Chlorocebus sabaeus PRKCA Protein kinase C [A0A0D9QVS7]

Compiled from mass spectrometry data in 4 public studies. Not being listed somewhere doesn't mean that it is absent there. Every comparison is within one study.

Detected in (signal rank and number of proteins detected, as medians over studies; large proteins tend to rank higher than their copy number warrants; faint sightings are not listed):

Vero E6 cells (Chlorocebus sabaeus with Severe acute respiratory syndrome coronavirus 2)  #750 of 4400 (3 studies, 620 to 1400)
Vero E6 cells  #890 of 5100 (2 studies, 740 to 1000)
COS-7 cells  #3300 of 7900 (1 study)